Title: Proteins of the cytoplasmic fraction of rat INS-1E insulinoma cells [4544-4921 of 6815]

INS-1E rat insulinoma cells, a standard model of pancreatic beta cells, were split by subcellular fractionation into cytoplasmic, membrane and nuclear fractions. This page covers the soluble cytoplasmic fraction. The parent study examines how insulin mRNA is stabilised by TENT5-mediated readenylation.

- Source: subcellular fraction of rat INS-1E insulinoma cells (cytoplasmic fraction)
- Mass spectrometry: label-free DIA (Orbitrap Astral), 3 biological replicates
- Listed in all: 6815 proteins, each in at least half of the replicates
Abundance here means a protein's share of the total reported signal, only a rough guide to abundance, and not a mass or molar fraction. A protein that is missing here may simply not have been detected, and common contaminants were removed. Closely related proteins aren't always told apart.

Gk (Glycerol kinase): 3.6 ppm; Nap1l3 (Nucleosome assembly protein 1-like 3): 3.6 ppm; Mga (MAX gene-associated protein): 3.6 ppm; Szt2 (SZT2 subunit of KICSTOR complex): 3.6 ppm; Chek1 (Serine/threonine-protein kinase Chk1): 3.6 ppm; Srgap3 (SLIT-ROBO Rho GTPase-activating protein 3): 3.6 ppm; Orc3 (Origin recognition complex subunit 3): 3.6 ppm; Emg1 (18S rRNA (pseudouridine(1248)-N1)-methyltransferase): 3.6 ppm; Tmco6 (Transmembrane and coiled-coil domains 6): 3.6 ppm; Pofut1 (GDP-fucose protein O-fucosyltransferase 1): 3.6 ppm; Aida (Axin interactor, dorsalization associated): 3.6 ppm; Snx10 (Sorting nexin 10): 3.6 ppm; Grk5 (G protein-coupled receptor kinase): 3.6 ppm; Phf6 (PHD finger protein 6): 3.6 ppm; Tgoln2 (Trans-golgi network protein 2): 3.6 ppm; Paxip1 (PAX-interacting protein 1): 3.6 ppm; Ttc39b (Tetratricopeptide repeat protein 39B): 3.6 ppm; Smg6 (Telomerase-binding protein EST1A): 3.6 ppm.
Grb14 (Growth factor receptor bound protein 14): 3.5 ppm; Spg21 (Maspardin): 3.5 ppm; Hint2 (Histidine triad nucleotide binding protein 2): 3.5 ppm; Ypel5 (Protein yippee-like): 3.5 ppm; Mageb10 (MAGE family member B10): 3.5 ppm; Kdm2a ([histone H3]-dimethyl-L-lysine(36) demethylase): 3.5 ppm; Ptprf (Receptor-type tyrosine-protein phosphatase F): 3.5 ppm; Twnk (Twinkle mtDNA helicase): 3.5 ppm, detected in 2 of 3; Tnk2 (Activated CDC42 kinase 1): 3.5 ppm; Gmfg (Glia maturation factor, gamma): 3.5 ppm; Nin (Ninein): 3.5 ppm, detected in 2 of 3; C2h1orf52 (Similar to human chromosome 1 open reading frame 52): 3.5 ppm; Ctnna2 (Catenin alpha-2): 3.5 ppm; Brd4 (Bromodomain containing 4): 3.5 ppm; Msh3 (DNA mismatch repair protein): 3.5 ppm; Prkn (E3 ubiquitin-protein ligase parkin): 3.5 ppm; Ankrd10 (Ankyrin repeat domain 10): 3.5 ppm; Ehmt2 (Euchromatic histone lysine methyltransferase 2): 3.5 ppm.
Dock10 (Dedicator of cytokinesis 10): 3.5 ppm; Fbxw9 (F-box/WD repeat-containing protein 9): 3.5 ppm; Tspan13 (Tetraspanin-13): 3.5 ppm; C19h1orf198 (Similar to human chromosome 1 open reading frame 198): 3.5 ppm; Macrod1 (Mono-ADP ribosylhydrolase 1): 3.5 ppm; Pde3b (cGMP-inhibited 3',5'-cyclic phosphodiesterase 3B): 3.5 ppm; Med12 (Mediator complex subunit 12): 3.5 ppm; Rnf146 (E3 ubiquitin-protein ligase RNF146): 3.5 ppm; Yeats2 (YEATS domain-containing protein 2): 3.5 ppm; Ppt1 (Palmitoyl-protein thioesterase 1): 3.5 ppm; Sez6l2 (Seizure 6-like protein 2): 3.5 ppm; Ubtf (Nucleolar transcription factor 1): 3.5 ppm; Zfp771 (Zinc finger protein 771): 3.5 ppm; Cntrl (Centriolin): 3.5 ppm; Tgfbi (Transforming growth factor-beta-induced protein ig-h3): 3.5 ppm; Ropn1l (Ropporin-1-like protein): 3.5 ppm; Ogg1 (N-glycosylase/DNA lyase): 3.5 ppm; Tmem163 (Transmembrane protein 163): 3.5 ppm.
Kif22 (Kinesin-like protein KIF22): 3.5 ppm; Cep68 (Centrosomal protein of 68 kDa): 3.5 ppm; Ccdc59 (Coiled-coil domain containing 59): 3.5 ppm; Nt5dc3 (5'-nucleotidase domain containing 3): 3.4 ppm; Ankib1 (Ankyrin repeat and IBR domain-containing protein 1): 3.4 ppm; Grn (Granulin precursor): 3.4 ppm; Igsf8 (Immunoglobulin superfamily member 8): 3.4 ppm; Ptgr3 (15-oxoprostaglandin 13-reductase): 3.4 ppm; Trrap (Transformation/transcription domain-associated protein): 3.4 ppm; Gan (Gigaxonin): 3.4 ppm; Rnf214 (Ring finger protein 214): 3.4 ppm; Alk (Tyrosine-protein kinase receptor): 3.4 ppm; Atxn1 (Ataxin 1): 3.4 ppm; Kdm2b (Lysine-specific demethylase 2B): 3.4 ppm; Dusp12 (Dual specificity protein phosphatase 12): 3.4 ppm; Dsc2 (Desmocollin 2): 3.4 ppm; Bsg (Basigin): 3.4 ppm; Zfp948 (Zinc finger protein 948): 3.4 ppm.
Plekha7 (Pleckstrin homology domain containing A7): 3.4 ppm; Maz (MYC associated zinc finger protein): 3.4 ppm; Zfp768 (Zinc finger protein 768): 3.4 ppm; Fam111a (FAM111 trypsin like peptidase A): 3.4 ppm; Tpx2 (TPX2, microtubule nucleation factor): 3.4 ppm; Shroom3 (Shroom family member 3): 3.4 ppm; Tbc1d7 (TBC1 domain family member 7): 3.4 ppm; Taf6 (Transcription initiation factor TFIID subunit 6): 3.4 ppm; Sike1 (Suppressor of IKBKE 1): 3.4 ppm; Thoc2 (THO complex subunit 2): 3.4 ppm; Igf1r (Insulin-like growth factor 1 receptor): 3.4 ppm; Morc3 (MORC family CW-type zinc finger 3): 3.4 ppm; Tubgcp5 (Gamma-tubulin complex component): 3.4 ppm; Ddx31 (ATP-dependent RNA helicase): 3.4 ppm; Cish (Cytokine-inducible SH2-containing protein): 3.4 ppm; Sf3b5 (Splicing factor 3B subunit 5): 3.4 ppm; Cdc40 (Pre-mRNA-processing factor 17): 3.3 ppm; Tenm3 (Teneurin-3): 3.3 ppm.
Ncln (BOS complex subunit NCLN): 3.3 ppm; Cbx8 (Chromobox 8): 3.3 ppm; Pop5 (Ribonuclease P/MRP protein subunit POP5): 3.3 ppm; Vps41 (Vacuolar protein sorting-associated protein 41 homolog): 3.3 ppm; Syt5 (Synaptotagmin-5): 3.3 ppm; Ciao2a (Cytosolic iron-sulfur assembly component 2A): 3.3 ppm; Tub (Tubby protein homolog): 3.3 ppm; Kdm4c ([histone H3]-trimethyl-L-lysine(9) demethylase): 3.3 ppm; Mak (Serine/threonine-protein kinase MAK): 3.3 ppm; Srcap (Snf2-related CREBBP activator protein): 3.3 ppm; Ubn2 (Ubinuclein-2): 3.3 ppm, detected in 2 of 3; Dach1 (Dachshund family transcription factor 1): 3.3 ppm; Dmap1 (DNA methyltransferase 1-associated protein 1): 3.3 ppm; Wapl (Wings apart-like protein homolog): 3.3 ppm; Pakap (Paralemmin A kinase anchor protein): 3.3 ppm; Haus3 (HAUS augmin-like complex, subunit 3): 3.3 ppm; Q66H33 (Uncharacterized protein C3orf38 homolog): 3.3 ppm; Lrrc8a (Volume-regulated anion channel subunit LRRC8A): 3.3 ppm, detected in 2 of 3.
Azi2 (5-azacytidine-induced protein 2): 3.3 ppm; Pawr (Pro-apoptotic WT1 regulator): 3.3 ppm; Kiaa0319l (KIAA0319 like): 3.3 ppm; Suds3 (SDS3 homolog, SIN3A corepressor complex component): 3.3 ppm; Prmt6 (Protein arginine N-methyltransferase 6): 3.3 ppm; Kif3c (Kinesin-like protein KIF3C): 3.3 ppm; Dsn1 (DSN1 component of MIS12 kinetochore complex): 3.3 ppm; Ksr1 (Kinase suppressor of ras 1): 3.3 ppm; Cyth3 (Cytohesin 3): 3.3 ppm; Lrp1 (Prolow-density lipoprotein receptor-related protein 1): 3.3 ppm; Rabif (Guanine nucleotide exchange factor MSS4): 3.3 ppm; Ctcf (Transcriptional repressor CTCF): 3.3 ppm; Tarbp2 (RISC-loading complex subunit TARBP2): 3.3 ppm; Pygo2 (Pygopus family PHD finger 2): 3.3 ppm; Vcpkmt (Valosin containing protein lysine methyltransferase): 3.2 ppm; Rnf187 (E3 ubiquitin-protein ligase RNF187): 3.2 ppm; Nxt2 (Nuclear transport factor 2-like export factor 2): 3.2 ppm; Lamtor2 (Late endosomal/lysosomal adaptor, MAPK and MTOR activator 2): 3.2 ppm.
Ece1 (Endothelin-converting enzyme 1): 3.2 ppm; Rere (Arginine-glutamic acid dipeptide repeats protein): 3.2 ppm; Zfp511 (Zinc finger protein 511): 3.2 ppm; Nifk (MKI67 FHA domain-interacting nucleolar phosphoprotein): 3.2 ppm; Ptprn (Receptor-type tyrosine-protein phosphatase-like N): 3.2 ppm; Rbm42 (RNA-binding protein 42): 3.2 ppm; Fgd4 (FYVE, RhoGEF and PH domain-containing protein 4): 3.2 ppm; Ap5m1 (AP-5 complex subunit mu-1): 3.2 ppm; Pop7 (Ribonuclease P protein subunit p20): 3.2 ppm; Cemip2 (hyaluronoglucosaminidase): 3.2 ppm; Ckap2 (Cytoskeleton associated protein 2): 3.2 ppm; Siah1 (E3 ubiquitin-protein ligase SIAH1): 3.2 ppm; Ints2 (BRCA1 interacting helicase 1): 3.2 ppm; Dcaf13 (DDB1- and CUL4-associated factor 13): 3.2 ppm; Fam193b (Family with sequence similarity 193, member B): 3.2 ppm; Kif20b (Kinesin family member 20B): 3.2 ppm; Ints9 (Integrator complex subunit 9): 3.2 ppm; Cdc42ep4 (CDC42 effector protein 4): 3.2 ppm.
Phlda1 (Pleckstrin homology-like domain family A member 1): 3.2 ppm; Auts2 (Activator of transcription and developmental regulator AUTS2): 3.2 ppm; Atp9a (Phospholipid-transporting ATPase): 3.2 ppm; Xxylt1 (Xyloside xylosyltransferase 1): 3.2 ppm, detected in 2 of 3; Polr2j (RNA polymerase II subunit J): 3.2 ppm; Uhrf2 (E3 ubiquitin-protein ligase UHRF): 3.2 ppm; Ipp (Intracisternal A particle-promoted polypeptide): 3.2 ppm; Tab3 (TGF-beta activated kinase 1 (MAP3K7) binding protein 3): 3.2 ppm; Srf (Serum response factor): 3.2 ppm; Spin1 (Spindlin-1-like): 3.2 ppm; Klhl26 (Kelch-like family member 26): 3.2 ppm; Chn2 (Beta-chimaerin): 3.2 ppm; Itfg1 (Integrin alpha FG-GAP repeat containing 1): 3.2 ppm; Cep112 (Centrosomal protein 112): 3.2 ppm; Capsl (Calcyphosine-like): 3.2 ppm; Kdm4b ([histone H3]-trimethyl-L-lysine(9) demethylase): 3.2 ppm; Hps6 (BLOC-2 complex member HPS6): 3.2 ppm; Cenpe (Centromere-associated protein E): 3.2 ppm.
Rassf3 (Ras association domain-containing protein 3): 3.2 ppm; Taf8 (Transcription initiation factor TFIID subunit 8): 3.2 ppm; Hrob (Homologous recombination OB-fold protein): 3.1 ppm; Ttf2 (Transcription termination factor 2): 3.1 ppm; Ddx55 (ATP-dependent RNA helicase): 3.1 ppm; Rfc1 (Replication factor C subunit 1): 3.1 ppm; Ubxn2a (UBX domain-containing protein 2A): 3.1 ppm; Scg5 (Neuroendocrine protein 7B2): 3.1 ppm; Slc35b2 (Adenosine 3'-phospho 5'-phosphosulfate transporter 1): 3.1 ppm, detected in 2 of 3; Nek8 (Serine/threonine-protein kinase Nek8): 3.1 ppm; Ptprz1 (Receptor-type tyrosine-protein phosphatase zeta): 3.1 ppm; Bahd1 (Bromo adjacent homology domain containing 1): 3.1 ppm; Erich1 (Glutamate-rich 1): 3.1 ppm; Acot3 (Acyl-CoA thioesterase 3): 3.1 ppm, detected in 2 of 3; Glyctk (Glycerate kinase): 3.1 ppm; Fam133b (Protein FAM133B): 3.1 ppm; Recql (ATP-dependent DNA helicase): 3.1 ppm; Kif21b (Kinesin-like protein KIF21B): 3.1 ppm.
Asb9 (Ankyrin repeat and SOCS box-containing 9): 3.1 ppm; Arid4b (AT-rich interaction domain 4B): 3.1 ppm; Rab37 (small monomeric GTPase): 3.1 ppm; Zfr (Zinc finger RNA-binding protein): 3.1 ppm; Lsm1 (U6 snRNA-associated Sm-like protein LSm1): 3.1 ppm; Klhdc3 (Kelch domain-containing protein 3): 3.1 ppm; Nptn (Neuroplastin): 3.1 ppm; Itga3 (Integrin alpha-3): 3.1 ppm; Ankzf1 (tRNA endonuclease ANKZF1): 3.1 ppm; ENSRNOG00000067512 (Nondiscriminating glutamyl-tRNA synthetase EARS2, mitochondrial): 3.1 ppm; Nkiras1 (NFKB inhibitor interacting Ras-like 1): 3.1 ppm; Ppp1r12b (Protein phosphatase 1 regulatory subunit): 3.1 ppm; Serinc1 (Serine incorporator 1): 3.1 ppm; Gucy2c (Guanylyl cyclase C): 3.1 ppm, detected in 2 of 3; C5h1orf122 (Similar to human chromosome 1 open reading frame 122): 3.1 ppm; Arhgap10 (Rho GTPase activating protein 10): 3.1 ppm; Nr2f6 (Nuclear receptor subfamily 2 group F member 6): 3.1 ppm; Tti2 (TELO2-interacting protein 2): 3.1 ppm.
Proser1 (Proline and serine rich 1): 3.1 ppm; Dact3 (Dishevelled-binding antagonist of beta-catenin 3): 3.1 ppm; Bop1 (Ribosome biogenesis protein BOP1): 3.1 ppm; Qsox1 (Sulfhydryl oxidase 1): 3.1 ppm; Zc3h6 (Zinc finger CCCH type containing 6): 3.1 ppm, detected in 2 of 3; Rbl1 (Retinoblastoma-like protein 1): 3.1 ppm; Klhl14 (Kelch-like family member 14): 3.1 ppm; Gad1 (Glutamate decarboxylase 1): 3.1 ppm; Zbtb3 (Zinc finger and BTB domain containing 3): 3.1 ppm; Mtmr11 (Myotubularin related protein 11): 3.1 ppm; Xpc (XPC complex subunit, DNA damage recognition and repair factor): 3.1 ppm, detected in 2 of 3; Atp8a1 (Phospholipid-transporting ATPase): 3 ppm; Kdm6b (Lysine-specific demethylase 6B): 3 ppm; Aifm1 (Apoptosis-inducing factor 1, mitochondrial): 3 ppm, detected in 2 of 3; Znf689 (Zinc finger protein 689): 3 ppm; Mier1 (Mesoderm induction early response protein 1): 3 ppm; Zfyve1 (Zinc finger FYVE domain-containing protein 1): 3 ppm; Fam117a (Family with sequence similarity 117, member A): 3 ppm.
Dyrk1b (dual-specificity kinase): 3 ppm; Toe1 (Target of EGR1 protein 1): 3 ppm; Hmgn3 (High mobility group nucleosome-binding domain-containing protein 3): 3 ppm; Cryl1 (Lambda-crystallin homolog): 3 ppm; Acsl6 (Long-chain-fatty-acid--CoA ligase 6): 3 ppm; Ranbp17 (RAN binding protein 17): 3 ppm; Cd151 (CD151 antigen): 3 ppm; Unc5c (Netrin receptor UNC5C): 3 ppm, detected in 2 of 3; Ppfia2 (PTPRF interacting protein alpha 2): 3 ppm; Senp7 (SUMO specific peptidase 7): 3 ppm; Ank1 (Ankyrin 1): 3 ppm; Fam174b (Family with sequence similarity 174, member B): 3 ppm; Nkx2-2 (NK2 homeobox 2): 3 ppm; Zhx2 (Zinc fingers and homeoboxes protein 2): 3 ppm, detected in 2 of 3; Kat6b (histone acetyltransferase): 3 ppm; Scarf2 (Scavenger receptor class F, member 2): 3 ppm; Tyk2 (Tyrosine-protein kinase): 3 ppm; Aff4 (ALF transcription elongation factor 4): 3 ppm.
Cep43 (Centrosomal protein 43): 3 ppm; Ift52 (Intraflagellar transport 52): 3 ppm; Brd2 (Bromodomain-containing protein 2): 3 ppm; Phc1 (Polyhomeotic homolog 1): 3 ppm, detected in 2 of 3; Nsun5 (28S rRNA (cytosine-C(5))-methyltransferase): 3 ppm; Cdkn1a (Cyclin-dependent kinase inhibitor 1A): 3 ppm; Akr1c3l1 (Aldo-keto reductase family 1 member C3-like 1): 3 ppm; Ptprk (protein-tyrosine-phosphatase): 3 ppm; Echs1 (Enoyl-CoA hydratase, mitochondrial): 3 ppm; Sap130 (Sin3A associated protein 130): 3 ppm; Hps4 (HPS4, biogenesis of lysosomal organelles complex 3 subunit 2): 3 ppm; Haus6 (HAUS augmin like complex subunit 6): 3 ppm; Lamtor3 (Ragulator complex protein LAMTOR3): 3 ppm; Mark1 (Serine/threonine-protein kinase MARK1): 2.9 ppm; Srxn1 (Sulfiredoxin-1): 2.9 ppm; Lamtor4 (Ragulator complex protein LAMTOR4): 2.9 ppm; Asf1b (ASF1 anti-silencing function 1 homolog B (S. cerevisiae)): 2.9 ppm; Agps (Alkylglycerone-phosphate synthase): 2.9 ppm, detected in 2 of 3.
Dlgap3 (DLG associated protein 3): 2.9 ppm; Herc3 (HECT and RLD domain containing E3 ubiquitin protein ligase 3): 2.9 ppm; Zfp869 (Zinc finger protein 869): 2.9 ppm; Wdr43 (WD repeat domain 43): 2.9 ppm; Trps1 (Transcriptional repressor GATA binding 1): 2.9 ppm, detected in 2 of 3; Nhsl3 (NHS like 3): 2.9 ppm; Fez2 (Fasciculation and elongation protein zeta 2): 2.9 ppm; Ccnb1 (G2/mitotic-specific cyclin-B1): 2.9 ppm; Racgap1 (Rac GTPase-activating protein 1): 2.9 ppm; Rbm5 (RNA-binding protein 5): 2.9 ppm, detected in 2 of 3; Naglu (Alpha-N-acetylglucosaminidase): 2.9 ppm; Sult1d1 (Sulfotransferase 1 family member D1): 2.9 ppm; Rala (Ras-related protein Ral-A): 2.9 ppm; Garre1 (Granule associated Rac and RHOG effector 1): 2.9 ppm; Cnot8 (poly(A)-specific ribonuclease): 2.9 ppm; Tex54 (Testis expressed 54): 2.9 ppm; Adap2 (Arf-GAP with dual PH domain-containing protein 2): 2.9 ppm; Cux1 (Homeobox protein cut-like): 2.9 ppm.
Zfp92 (ZFP92 zinc finger protein): 2.9 ppm; Arid1a (AT-rich interaction domain 1A): 2.9 ppm; Ints10 (Integrator complex subunit 10): 2.9 ppm; Prdx3 (Thioredoxin-dependent peroxide reductase, mitochondrial): 2.9 ppm; Rai2 (Retinoic acid induced 2): 2.9 ppm; Anks6 (Ankyrin repeat and SAM domain-containing protein 6): 2.9 ppm; Vamp4 (Vesicle-associated membrane protein 4): 2.9 ppm; Gatm (Glycine amidinotransferase): 2.9 ppm; Dcaf5 (DDB1 and CUL4 associated factor 5): 2.9 ppm; Myt1 (Myelin transcription factor 1): 2.9 ppm; Ccnc (Cyclin-C): 2.8 ppm; Slc16a10 (Monocarboxylate transporter 10): 2.8 ppm; Prkd2 (Serine/threonine-protein kinase D2): 2.8 ppm; Ccser2 (Coiled-coil serine-rich protein 2): 2.8 ppm; Cetn2 (Centrin 2): 2.8 ppm; Rc3h2 (RING-type E3 ubiquitin transferase): 2.8 ppm; Larp6 (La ribonucleoprotein 6, translational regulator): 2.8 ppm; Jade3 (Jade family PHD finger 3): 2.8 ppm.
Helq (Helicase POLQ-like): 2.8 ppm; Numbl (Numb-like protein): 2.8 ppm; Elapor2 (Endosome-lysosome associated apoptosis and autophagy regulator family member 2): 2.8 ppm; Muc13 (Mucin-13): 2.8 ppm; Scamp2 (Secretory carrier-associated membrane protein): 2.8 ppm; Ube4a (Ubiquitin conjugation factor E4 A): 2.8 ppm; Idnk (Probable gluconokinase): 2.8 ppm; Tmem168 (Transmembrane protein 168): 2.8 ppm; Cep44 (Centrosomal protein of 44 kDa): 2.8 ppm; Thap12 (THAP domain containing 12): 2.8 ppm; Gnat3 (Guanine nucleotide-binding protein G(t) subunit alpha-3): 2.8 ppm; Arl5a (ADP-ribosylation factor-like protein 5A): 2.8 ppm; Nr1d2 (Nuclear receptor subfamily 1 group D member 2): 2.8 ppm; Rgp1 (RGP1 homolog, RAB6A GEF complex partner 1): 2.8 ppm; Mis18a (Protein Mis18-alpha): 2.8 ppm; Cnpy3 (Protein canopy homolog 3): 2.8 ppm; Utp15 (U3 small nucleolar RNA-associated protein 15 homolog): 2.8 ppm; Akirin2 (Akirin-2): 2.8 ppm.
Atl2 (Atlastin GTPase 2): 2.8 ppm; Rad1 (Cell cycle checkpoint protein RAD1): 2.8 ppm; Fhod1 (Formin homology 2 domain containing 1): 2.8 ppm; Noc4l (Nucleolar complex protein 4 homolog): 2.8 ppm; Cst3 (Cystatin-C): 2.8 ppm; Rab23 (Ras-related protein Rab-23): 2.8 ppm; Rbis (Ribosomal biogenesis factor): 2.8 ppm; Firrm (FIGNL1-interacting regulator of recombination and mitosis): 2.8 ppm; Tmem14c (Transmembrane protein 14C): 2.8 ppm; Dlgap2 (Disks large-associated protein 2): 2.8 ppm; Cnot6 (CCR4-NOT transcription complex subunit 6): 2.8 ppm; Pask (non-specific serine/threonine protein kinase): 2.8 ppm; Smc1b (Structural maintenance of chromosomes protein): 2.8 ppm; Rmdn1 (Regulator of microtubule dynamics protein 1): 2.7 ppm, detected in 2 of 3; Nfkbia (NF-kappa-B inhibitor alpha): 2.7 ppm; Crip2 (Cysteine-rich protein 2): 2.7 ppm; Tmed4 (Transmembrane p24 trafficking protein 4): 2.7 ppm; Mad2l1bp (MAD2L1 binding protein): 2.7 ppm.
Usp22 (Ubiquitin carboxyl-terminal hydrolase): 2.7 ppm; Snx16 (Sorting nexin-16): 2.7 ppm; Pdxkl1 (Pyridoxal kinase): 2.7 ppm; Plin2 (Perilipin): 2.7 ppm; Plekhm2 (Pleckstrin homology domain-containing family M member 2): 2.7 ppm; Gmeb2 (Glucocorticoid modulatory element-binding protein 2): 2.7 ppm; Jag2 (Delta-like protein): 2.7 ppm; Sipa1l1 (Signal-induced proliferation-associated 1 like 1): 2.7 ppm; Actmap (Actin maturation protease): 2.7 ppm; Brd3 (Bromodomain containing 3): 2.7 ppm; Map3k11 (Mitogen-activated protein kinase kinase kinase 11): 2.7 ppm; Etv6 (ETS variant transcription factor 6): 2.7 ppm; Nit1 (Deaminated glutathione amidase): 2.7 ppm; Sp3 (Sp3 transcription factor): 2.7 ppm; Mcoln1 (Mucolipin TRP cation channel 1): 2.7 ppm, detected in 2 of 3; Btbd2 (BTB domain containing 2): 2.7 ppm; Kdm5b (Lysine-specific demethylase 5B): 2.7 ppm; Tpgs1 (Tubulin polyglutamylase complex subunit 1): 2.7 ppm.
Nefm (Neurofilament medium polypeptide): 2.7 ppm; Thap4 (Peroxynitrite isomerase THAP4): 2.7 ppm; Mks1 (MKS transition zone complex subunit 1): 2.7 ppm; Zbed5 (Zinc finger BED-type containing 5): 2.7 ppm; Atpaf1 (ATP synthase mitochondrial F1 complex assembly factor 1): 2.7 ppm; Akap11 (A-kinase anchoring protein 11): 2.7 ppm; Nckap5l (NCK-associated protein 5-like): 2.7 ppm; Reep6 (Receptor expression-enhancing protein 6): 2.7 ppm; Dync2li1 (Cytoplasmic dynein 2 light intermediate chain 1): 2.7 ppm; Zfp407 (Zinc finger protein 407): 2.7 ppm; Commd4 (COMM domain containing 4): 2.7 ppm; Morc2 (MORC family CW-type zinc finger 2): 2.7 ppm; Kctd15 (Potassium channel tetramerization domain containing 15): 2.7 ppm; Ptpn4 (Tyrosine-protein phosphatase non-receptor type): 2.7 ppm; Upf3a (UPF3A, regulator of nonsense mediated mRNA decay): 2.7 ppm; Fbxl21 (F-box and leucine-rich repeat protein 21): 2.7 ppm; Gtpbp4 (Nucleolar GTP-binding protein 1): 2.6 ppm; Wdr20 (WD repeat domain 20): 2.6 ppm.
Mtmr14 (Myotubularin related protein 14): 2.6 ppm; Ctbs (Di-N-acetylchitobiase): 2.6 ppm; Shprh (SNF2 histone linker PHD RING helicase): 2.6 ppm; Ptgfrn (Prostaglandin F2 receptor negative regulator): 2.6 ppm; Lratd2 (LRAT domain containing 2): 2.6 ppm; Arhgap8 (Rho GTPase activating protein 8): 2.6 ppm; Prc1 (Protein regulator of cytokinesis 1): 2.6 ppm; Prr36 (Proline rich 36): 2.6 ppm; Meak7 (MTOR-associated protein MEAK7): 2.6 ppm; Anapc10 (Anaphase-promoting complex subunit 10): 2.6 ppm; Caskin1 (Caskin-1): 2.6 ppm; Selenof (Selenoprotein F): 2.6 ppm, detected in 2 of 3; Creld2 (Protein disulfide isomerase Creld2): 2.6 ppm; Paat (ATPase PAAT): 2.6 ppm; Zfand1 (AN1-type zinc finger protein 1): 2.6 ppm, detected in 2 of 3; Dhx16 (Pre-mRNA-splicing factor ATP-dependent RNA helicase DHX16): 2.6 ppm; Zfp950l4 (Zinc finger protein 950 like 4): 2.6 ppm; Vti1a (Vesicle transport through interaction with t-SNAREs homolog 1A): 2.6 ppm.